## PF3D7_0708700 – Cg8 protein, Plasmodium falciparum [Q8IC02]

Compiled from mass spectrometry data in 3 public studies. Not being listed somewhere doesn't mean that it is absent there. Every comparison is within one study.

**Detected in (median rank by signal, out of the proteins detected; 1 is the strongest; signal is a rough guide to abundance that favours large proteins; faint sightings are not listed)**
  stage V gametocytes: no. 520 of 2300 (1 study)
  gametocytes: no. 1100 of 4300 (1 study)
  cultured cells: no. 1100 of 4100 (1 study)

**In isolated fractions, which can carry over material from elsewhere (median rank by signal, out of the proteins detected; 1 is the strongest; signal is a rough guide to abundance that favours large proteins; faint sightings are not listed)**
  gametocytes, 45-60% sucrose fraction: no. 170 of 1700 (1 study)
  gametocytes, 35-45% sucrose fraction: no. 180 of 1700 (1 study)

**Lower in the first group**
  GD1 knockout vs wild type, day 5 [Plasmodium falciparum gametocytes in cultured human red blood cells]: 1.8x (n=5)